== NUDT5 (Nudix hydrolase domain-containing protein), Cavia porcellus ==

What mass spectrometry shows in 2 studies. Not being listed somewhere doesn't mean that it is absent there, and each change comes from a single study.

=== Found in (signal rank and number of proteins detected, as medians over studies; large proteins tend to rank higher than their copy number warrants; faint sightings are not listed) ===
  cochlea — rank 590 of 1300 (1 study)
  choroid — rank 1600 of 6700 (1 study)
  retina — rank 1900 of 6600 (1 study)
  sclera — rank 2300 of 6100 (1 study)